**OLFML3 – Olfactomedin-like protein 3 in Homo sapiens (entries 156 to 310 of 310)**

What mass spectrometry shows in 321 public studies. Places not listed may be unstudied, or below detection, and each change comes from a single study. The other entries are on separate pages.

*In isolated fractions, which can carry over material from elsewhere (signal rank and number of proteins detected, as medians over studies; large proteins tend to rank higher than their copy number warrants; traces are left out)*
- breast fibroblasts, extracellular vesicles | rank 56 of 1100 (1 study)
- MDA-MB-468 cells, culture medium | rank 84 of 2400 (1 study)
- cerebrospinal fluid, extracellular vesicles | rank 67 of 1300 (1 study)
- PC-9 cells, culture medium | rank 20 of 110 (1 study)
- dental pulp stem cells, culture medium | rank 93 of 2300 (1 study)
- cancer-associated fibroblasts, culture medium | rank 120 of 2300 (2 studies, 65 to 170)
- bone marrow mesenchymal stromal cells, culture medium | rank 110 of 1900 (1 study)
- adipose-derived stem cells, culture medium | rank 68 of 700 (1 study)
- induced pluripotent stem cells, culture medium | rank 100 of 1600 (1 study)
- pancreatic stellate cells, culture medium | rank 95 of 1100 (1 study)
- stem cells from human exfoliated deciduous teeth, culture medium | rank 140 of 2100 (1 study)
- dermal fibroblasts, culture medium | rank 120 of 1500 (2 studies, 84 to 160)
- iPSC-derived cardiomyocytes, culture medium | rank 130 of 1500 (1 study)
- adipose-derived mesenchymal stromal cells, culture medium | rank 99 of 860 (3 studies, 85 to 100)
- brain microvessels, microvessels | rank 150 of 1600 (1 study)
- aortic valve, core matrisome extract | rank 110 of 740 (1 study)
- amniotic mesenchymal stem cells, culture medium | rank 140 of 970 (1 study)
- amniotic fluid, extracellular vesicles | rank 260 of 3400 (3 studies, 240 to 390)
- Man-13 embryonic stem cells, culture medium | rank 220 of 2300 (1 study)
- palmar fascia, decellularized extracellular matrix | rank 95 of 430 (1 study)
- T-47D cells, extracellular vesicles | rank 120 of 690 (1 study)
- fibroblasts, culture medium | rank 120 of 620 (1 study)
- osteochondral explant culture medium, culture medium | rank 100 of 450 (1 study)
- adipocytes, culture medium | rank 200 of 1600 (1 study)
- myotubes, culture medium | rank 270 of 2500 (1 study)
- lung, insoluble fraction | rank 200 of 1400 (1 study)
- mesenchymal stromal cells, extracellular vesicles | rank 250 of 2200 (1 study)
- HS-5 cells, culture medium | rank 270 of 1900 (1 study)
- bone marrow mesenchymal stem cells, culture medium | rank 180 of 760 (2 studies, 150 to 200)
- cerebrospinal fluid, bead-enriched fraction | rank 200 of 880 (1 study)
- mesenchymal stem cells, culture medium | rank 210 of 950 (1 study)
- skin, cellular extract | rank 270 of 1500 (1 study)
- omentum, extracellular matrix | rank 210 of 730 (1 study)
- blood plasma, depleted of abundant proteins | rank 500 of 3500 (2 studies, 260 to 740)
- aorta, heparin cation exchange peak | rank 370 of 1900 (1 study)
- cerebral organoids, extracellular vesicles | rank 320 of 1300 (1 study)
- Huh7 cells, culture medium | rank 360 of 1400 (1 study)
- 3D bone model, culture medium | rank 460 of 2300 (1 study)
- brain microvascular endothelial cells, extracellular vesicles | rank 390 of 1500 (1 study)
- iPSC-derived cardiac fibroblast matrix, decellularized extracellular matrix | rank 810 of 5700 (1 study)
- lung, soluble fraction | rank 650 of 2300 (1 study)
- iPSC-derived astrocytes, extracellular vesicles | rank 960 of 3600 (1 study)
- colorectal cancer organoids, culture medium | rank 980 of 3700 (1 study)
- cerebral cortex, microvessels | rank 1500 of 6100 (1 study)
- engineered vascular tissue, ECM-enriched extract (guanidine) | rank 1900 of 7800 (1 study)

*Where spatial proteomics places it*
- cytosol (UniProt gives secreted) | NCI-H2009 cells

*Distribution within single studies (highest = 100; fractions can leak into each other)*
- bone cancer cell lines 100, soft tissue cancer cell lines 22, pleura cancer cell lines 10, haematopoietic and lymphoid cancer cell lines 6, down to endometrium cancer cell lines 3
- BT-20 cells 100, MDA-MB-157 cells 96, T47D cells 40, HCC38 cells 31, down to MCF7 cells 19
- embryoid bodies 100, foreskin fibroblasts 32, embryonic stem cells 29
- cancer-associated fibroblasts culture medium 100, colorectal cancer cell lines culture medium 14, lung cancer cell lines culture medium 13, pancreatic cancer cell lines culture medium 10
- fractions of aorta: heparin cation exchange peak 100, anion exchange late peak 37, whole extract 36
- fractions of MDA-MB-231 cells: small extracellular vesicles 100, large extracellular vesicles 40

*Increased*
- 6 Gy irradiation (48 h) vs untreated, in PBRM1 knockout cells — human 1BR3-hTERT immortalized fibroblasts — 1.5-fold (n=2)
- active MSC-EV preparations vs platelet lysate EV control — extracellular vesicles from conditioned medium of human bone marrow mesenchymal stromal cells vs extracellular vesicles prepared from unconditioned platelet lysate-supplemented culture medium — 16-fold (n=3)
- embryoid body differentiation vs undifferentiated stem cells — embryoid bodies differentiated from human HS980 embryonic stem cells vs human HS980 embryonic stem cells — 3.3-fold (n=3)
- cerebral amyloid angiopathy vs non-demented controls (Braak 0-3) — frontal cortex tissue homogenates from human donors — 1.8-fold (n=5)
- non-peripartum cardiomyopathy vs healthy donors — left ventricular myocardium of adult women — 1.6-fold (n=4)
- vaccinia virus infection (18 h) vs mock — human HFFF-TERT fibroblasts, cell-surface glycoprotein enrichment — 2.8-fold (n=2)
- RSL3 vs vehicle (DMSO) — human HT-1080 fibrosarcoma cells — 2-fold (n=3)
- 10 mM FAC with copper vs untreated — human Huh7 hepatoma cells — 1.5-fold (n=4)
- iPSC 201B7 vs parental dermal fibroblasts — human induced pluripotent stem cells 201B7 vs human dermal fibroblasts HDF1388 in culture — 3.6-fold (n=3)
- day 21 of differentiation vs day 0 iPSCs — human Ff-I01 iPSCs differentiated into hepatocyte-like cells in 2D culture — 4.7-fold (n=3)
- imatinib-resistant ImR vs parental K562, both drug-free — human K562 chronic myeloid leukemia cells and their imatinib-resistant derivative ImR — 3.3-fold (n=4)
- day 34 vs day 22 of differentiation — kidney organoids differentiated from human induced pluripotent stem cells — 4-fold (n=3)
- FGF2 (24 h) vs control — human MCF-7 breast cancer cells — quantified only in FGF2 24 h (n=3)
- FGF4 (24 h) vs control — human MCF-7 breast cancer cells — quantified only in FGF4 24 h (n=3)
- day 2 vs day 0 of adipogenic induction, no inhibitor — human mesenchymal stem cells during induced adipogenic differentiation — 3.6-fold (n=3)
- PMA (96 h) vs untreated — human MO3.13 oligodendroglial cell line — 3.4-fold (n=3)
- PMA vs untreated — human MO3.13 oligodendroglial cell line — 3.2-fold (n=3)
- pancreatic ductal adenocarcinoma vs normal — formalin-fixed paraffin-embedded pancreas tissue from people — 1.5-fold (n=9)
- osteoblastic vs osteolytic prostate cancer bone metastasis — decalcified lumbar vertebral cancellous bone from human cadavers — 1.5-fold (n=14)
- GRASP55 knockout vs wild type — secreted proteins in culture medium of human WI-26 fibroblasts — 1.5-fold (n=4)

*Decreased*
- doxycycline-induced EWSR1-FLI1 knockdown vs untreated — human A673 Ewing sarcoma cells with doxycycline-inducible EWSR1-FLI1 shRNA — 1.8-fold (n=3)
- adrenocortical tumour vs normal adrenal tissue — adrenal gland tissue from children — 9.4-fold (n=32)
- about 26 weeks vs about 20 weeks of gestation — albumin-depleted amniotic fluid from pregnant women — 1.9-fold (n=7)
- about 31-33 weeks vs about 20 weeks of gestation — albumin-depleted amniotic fluid from pregnant women — 2.7-fold (n=7)
- term vs second trimester gestation — extracellular vesicles isolated from human amniotic fluid — 11-fold (n=6)
- CHIR99021 plus IFN-gamma vs IFN-gamma alone — concentrated conditioned medium of human bone marrow-derived multipotent stromal cells cultured in serum-free medium — 1.6-fold (n=4)
- paraquat (100 µM, 24 h) vs untreated — primary human brain microvascular endothelial cells — 8.6-fold (n=3)
- ulipristal acetate (12 weeks) vs before treatment — laser-capture microdissected lobular epithelium and peri-lobular stroma from breast tissue of premenopausal women — 2.6-fold (n=4)
- subarachnoid hemorrhage vs control — cerebrospinal fluid from human patients — 1.5-fold (n=4)
- doxycycline-induced EWSR1-FLI1 knockdown vs untreated — human CHLA-10 Ewing sarcoma cells with doxycycline-inducible EWSR1-FLI1 shRNA — 2.5-fold (n=3)
- primary colorectal carcinoma vs normal adjacent mucosa — colon tissue of patients with metastatic colorectal cancer — 3.2-fold (n=4)
- cortical organoids (IDMA medium) vs undifferentiated iPSCs — 10-week cortical organoids differentiated from human induced pluripotent stem cells vs human induced pluripotent stem cells (UCLiOO017-A-1 line) — quantified only in iPSC (n=3)
- doxycycline-induced EWSR1-FLI1 knockdown vs untreated — human EW-24 Ewing sarcoma cells with doxycycline-inducible EWSR1-FLI1 shRNA — 1.7-fold (n=3)
- HSV-1 infection 36 h vs 0 h — human gingival fibroblasts cultured in vitro — 1.6-fold (n=3)
- HSV-1 infection 48 h vs 0 h — human gingival fibroblasts cultured in vitro — 1.6-fold (n=3)
- HSV-1 infection 72 h vs 0 h — human gingival fibroblasts cultured in vitro — 1.6-fold (n=3)
- PNPLA3-I148M vs wild-type PNPLA3 — human Hep3B hepatoma cells with endogenous PNPLA3 (HiBiT-tagged) — 2.2-fold (n=8)
- vaccinia virus 8 h vs 18 h mock — human HFFF-TERT fibroblasts — 1.6-fold (n=3)
- vaccinia virus 12 h vs 18 h mock — human HFFF-TERT fibroblasts — 2.3-fold (n=3)
- vaccinia virus 18 h vs 18 h mock — human HFFF-TERT fibroblasts — 2.4-fold (n=3)
- MVA infection (4 h) vs mock-infected — human HFFF-TERT telomerase-immortalised foreskin fibroblasts — 2.9-fold (n=2)
- MVA infection (8 h) vs mock-infected — human HFFF-TERT telomerase-immortalised foreskin fibroblasts — 3.6-fold (n=2)
- MVA infection (12 h) vs mock-infected — human HFFF-TERT telomerase-immortalised foreskin fibroblasts — 4-fold (n=2)
- MVA infection (18 h) vs mock-infected — human HFFF-TERT telomerase-immortalised foreskin fibroblasts — 3.3-fold (n=2)
- MVA infection with cytosine arabinoside (18 h) vs mock-infected — human HFFF-TERT telomerase-immortalised foreskin fibroblasts — 2.4-fold (n=2)
- 5 uM alpha-amanitin (24 h) vs DMSO control — secretome (conditioned medium) of human Huh-7 cells — 2-fold (n=2)
- replicative senescent vs proliferative — NP-40-soluble fraction of human IMR90 lung fibroblasts — 1.6-fold (n=4)
- replicative senescent vs proliferative, both ATP-supplemented — NP-40-soluble fraction of human IMR90 lung fibroblasts — 1.8-fold (n=4)
- Inflachromene (5 days) vs untreated — proliferative early-passage human IMR90 lung fibroblasts — 3.3-fold (n=3)
- replicative senescence vs proliferative, both treated with 8 uM Bortezomib for 4 h — human IMR90 lung fibroblasts — 1.5-fold (n=4)
- Ngn2-induced neurons (18 days) vs hiPSCs — human hiPSC-derived Ngn2-induced neurons vs human hiPSCs — 6.1-fold (n=2)
- day 7 of neuronal induction vs undifferentiated iPSCs — human iPSC-derived cells carrying doxycycline-inducible NGN2, cultured feeder-free — quantified only in iPSC (n=3)
- day 14 of neuronal induction vs undifferentiated iPSCs — human iPSC-derived cells carrying doxycycline-inducible NGN2, cultured feeder-free — 2.4-fold (n=3)
- iPSC-derived endothelial cells (day 21) vs undifferentiated iPSCs — human iPSC-derived endothelial cells vs human induced pluripotent stem cells — quantified only in iPSC (n=3)
- day 17 of differentiation vs day 0 — human induced pluripotent stem cells differentiated into keratinocytes in culture — 4.6-fold (n=5)
- 1000 nM PTN vs untreated — human iPSC-derived microglia-like cells — 1.9-fold (n=4)
- day 4 of differentiation vs day 0 iPSCs — human Ff-I01 iPSCs differentiated into hepatocyte-like cells in 2D culture — 3-fold (n=2)
- day 7 of differentiation vs day 0 iPSCs — human Ff-I01 iPSCs differentiated into hepatocyte-like cells in 2D culture — 2.6-fold (n=3)
- day 9 of differentiation vs day 0 iPSCs — human Ff-I01 iPSCs differentiated into hepatocyte-like cells in 2D culture — 2.3-fold (n=3)
- day 11 of differentiation vs day 0 iPSCs — human Ff-I01 iPSCs differentiated into hepatocyte-like cells in 2D culture — 1.6-fold (n=3)
- differentiation day 1 (24 h) vs proliferating myoblasts (day -1) — immortalized human KM155C25 skeletal muscle satellite cells — 1.5-fold (n=3)
- differentiation day 2 (48 h) vs proliferating myoblasts (day -1) — immortalized human KM155C25 skeletal muscle satellite cells — 1.7-fold (n=3)
- hepatocellular carcinoma vs intrahepatic cholangiocarcinoma on normal liver — fresh-frozen tumour tissue from patients with liver or bile duct cancers — 3.2-fold (n=6)
- lung tumor vs normal tumor-adjacent tissue — lung tissue of non-small cell lung cancer patients — 2.9-fold (n=25)
- idiopathic pulmonary fibrosis vs non-ILD control — insoluble ECM fraction of human lung tissue — 7.2-fold (n=5)
- idiopathic pulmonary fibrosis vs non-ILD control — soluble protein fraction of human lung tissue — 4.6-fold (n=5)
- doxycycline-induced expanded PABPN1 (Ala16) vs vehicle — cytosolic fraction of human MB135 myoblasts with inducible PABPN1 Ala16 — 2.6-fold (n=3)
- CRT0066101 2.5 µM (2 h) vs untreated — serum-free conditioned medium (secretome) of human MDA-MB-468 breast cancer cells — 3.1-fold (n=3)
- prostate cancer (all five grades pooled) vs benign prostatic hyperplasia — prostate tissue from men after radical prostatectomy — 3.4-fold (n=5)
- 12 h after enzymatic dissociation vs undissociated monolayer — human induced pluripotent stem cell-derived retinal pigment epithelium monolayers — 1.8-fold (n=3)
- 48 h after enzymatic dissociation vs undissociated monolayer — human induced pluripotent stem cell-derived retinal pigment epithelium monolayers — 1.4-fold (n=3)
- doxycycline-induced EWSR1-FLI1 knockdown vs untreated — human RH-1 Ewing sarcoma cells with doxycycline-inducible EWSR1-FLI1 shRNA — 2.5-fold (n=3)
- rosiglitazone vs DMSO (4 days) — in vitro differentiated human SGBS adipocytes — 2.8-fold (n=4)
- 10 µM TBBPS vs DMSO (4 days) — in vitro differentiated human SGBS adipocytes — 2.1-fold (n=4)
- rosiglitazone vs DMSO (8 days) — in vitro differentiated human SGBS adipocytes — 2.4-fold (n=3)
- 10 µM TBBPS vs DMSO (8 days) — in vitro differentiated human SGBS adipocytes — 1.9-fold (n=4)
- 10 µM TCBPA vs DMSO (8 days) — in vitro differentiated human SGBS adipocytes — 1.5-fold (n=4)
- differentiation for 10 days vs undifferentiated, wild type — human SH-SY5Y neuroblastoma cells — quantified only in WT undifferentiated (n=3)
- doxycycline-induced EWSR1-FLI1 knockdown vs untreated — human SK-ES-1 Ewing sarcoma cells with doxycycline-inducible EWSR1-FLI1 shRNA — 3.4-fold (n=3)
- psoriatic lesional skin vs healthy skin — skin biopsies of human volunteers and psoriasis patients — 3-fold (n=5)
- lesional vs normally looking skin of psoriasis patients — skin biopsies of human volunteers and psoriasis patients — 2.1-fold (n=5)
- 2 days after wounding vs 1 day after wounding — full-thickness skin biopsies from leg wounds of healthy older adults — 1.9-fold (n=14)
- 7 days after wounding vs 1 day after wounding — full-thickness skin biopsies from leg wounds of healthy older adults — 2.4-fold (n=14)
- 1 day vs 0 min of differentiation — human pluripotent stem cells differentiating into cerebral organoids — 1.8-fold (n=4)
- 4 days vs 0 min of differentiation — human pluripotent stem cells differentiating into cerebral organoids — 2.3-fold (n=4)
- 8 days vs 0 min of differentiation — human pluripotent stem cells differentiating into cerebral organoids — 2.5-fold (n=4)
- H2O2 (20 min) vs untreated — chromatin fraction of human U2OS cells — 1.9-fold (n=4)
- aging vs control — human WI-38 fibroblast cells — 2.4-fold

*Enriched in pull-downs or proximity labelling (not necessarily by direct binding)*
- AHA-labeled newly synthesized protein enrichment vs methionine-only negative control, both untreated — newly synthesized proteins enriched by click chemistry from culture medium of human A375 melanoma cells — 7.3-fold (n=4)
- nanoparticle set A enrichment vs no nanoparticles — human cerebrospinal fluid peptides in the flow-through of mixed-mode anion exchange glycopeptide enrichment — 8-fold (n=2)

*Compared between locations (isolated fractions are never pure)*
- heparin cation exchange peak vs protein extract — guanidine-HCl extracts of thoracic aortic aneurysm tissue from patients — 2.5-fold higher (n=4)
- CAF secretome vs colorectal cancer cell secretome — Homo sapiens culture medium — 6.3-fold higher (n=9)
- P1 subpopulation vs unfractionated bulk sEVs — Homo sapiens cardiac progenitor cells extracellular vesicles — 2.3-fold lower (n=4)
- P2 subpopulation vs unfractionated bulk sEVs — Homo sapiens cardiac progenitor cells extracellular vesicles — 1.7-fold lower (n=4)
- isolated cerebral vessels vs bulk cortical tissue — cortical brain tissue of healthy adult humans — 13-fold higher (n=4)
- extracellular vesicles vs input CSF — Homo sapiens cerebrospinal fluid — 25-fold higher (n=2, technical repeats)
- fibroblastic foci vs IPF alveoli — laser-capture microdissected formalin-fixed lung tissue from humans — 7.6-fold higher (n=12)
- extracellular vesicle fraction vs soluble factor fraction — serum-free conditioned medium of human MRC5 lung fibroblasts — 10-fold lower (n=5)
- stroma vs tumor epithelium — Homo sapiens — 15-fold higher (n=15)
- skull vs pelvis — Homo sapiens — 6.3-fold higher (n=15)
- skull vs vertebra — Homo sapiens — 4-fold higher (n=15)
- subacromial bursa vs supraspinatus tendon — Homo sapiens — 1.9-fold lower (n=7)
- visceral vs subcutaneous adipose tissue — Homo sapiens — quantified only in Visceral (n=32)